Serine protease SPPA, chloroplastic (SPPA) in Arabidopsis thaliana [Q9C9C0]

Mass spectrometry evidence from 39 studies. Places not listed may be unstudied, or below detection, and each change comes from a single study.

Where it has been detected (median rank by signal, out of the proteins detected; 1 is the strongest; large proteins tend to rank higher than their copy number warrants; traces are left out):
• shoot — rank 1000 of 5200 (4 studies, 330 to 2300)
• seedling (Arabidopsis thaliana with Actinacidiphila bryophytorum) — rank 900 of 2400 (1 study)
• seed — rank 1700 of 7800 (1 study)
• rosette — rank 1500 of 4600 (2 studies, 1300 to 1600)
• leaf — rank 1300 of 3200 (6 studies, 1100 to 2100)
• leaf epidermis — rank 1600 of 3700 (1 study)
• root — rank 2300 of 6600 (5 studies, 1300 to 4100)
• seedling — rank 1800 of 4300 (13 studies, middle half 1400 to 2100)
• whole plant — rank 2000 of 4600 (5 studies, 1100 to 2200)
• seedling (Arabidopsis thaliana with Actinacidiphila cocklensis) — rank 1500 of 2400 (1 study)
• leaf epidermis (Arabidopsis thaliana with Fusarium graminearum) — rank 1900 of 3600 (1 study)
• cell suspension culture — rank 2900 of 4800 (1 study)

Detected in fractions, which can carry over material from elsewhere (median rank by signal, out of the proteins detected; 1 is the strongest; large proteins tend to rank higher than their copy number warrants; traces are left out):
• thylakoid, stroma lamellae — rank 40 of 410 (1 study)
• leaf, thylakoid BN-PAGE band 3 — rank 58 of 380 (1 study)
• leaf, chloroplasts — rank 190 of 1400 (1 study)
• shoot, thylakoids — rank 290 of 2600 (1 study)
• chloroplasts — rank 410 of 3700 (1 study)
• root, plasma membrane — rank 590 of 4800 (1 study)
• seed, polysomes — rank 1400 of 5300 (1 study)
• seed, monosomes — rank 1600 of 6300 (1 study)

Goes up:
• Cvi-0 vs Col-0, imbibed seeds, monosomal fraction [seeds of Arabidopsis thaliana accession Cvi-0 vs seeds of Arabidopsis thaliana accession Col-0]: 2.2× (n=3)
• Cvi-0 vs Col-0, imbibed seeds, polysomal fraction [seeds of Arabidopsis thaliana accession Cvi-0 vs seeds of Arabidopsis thaliana accession Col-0]: 1.9× (n=3)
• 24 h white light vs 0 h (etiolated) [whole seedlings of Arabidopsis thaliana Col-0 grown 3 days in the dark]: 2.2× (n=3)
• 48 h white light vs 0 h (etiolated) [whole seedlings of Arabidopsis thaliana Col-0 grown 3 days in the dark]: 2.1× (n=3)
• 72 h white light vs 0 h (etiolated) [whole seedlings of Arabidopsis thaliana Col-0 grown 3 days in the dark]: 3.2× (n=3)
• 96 h white light vs 0 h (etiolated) [whole seedlings of Arabidopsis thaliana Col-0 grown 3 days in the dark]: 3.1× (n=3)
• var1-1 mutant vs wild type, under cold stress at 12 °C [whole Arabidopsis thaliana plants]: 2.1× (n=3)
• light-grown vs dark-grown [Arabidopsis thaliana cell suspension cultures]: 1.6× (n=4)
• carbon starvation vs control with carbon, in atg5 knockout [Arabidopsis thaliana plants]: 1.6× (n=4)

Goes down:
• lincomycin vs untreated, in Col-0 [6-day-old Arabidopsis thaliana Col-0 seedlings]: 2.8× (n=3)
• nitrogen starvation vs control with nitrogen, in atg7 knockout [Arabidopsis thaliana plants]: 1.9× (n=4)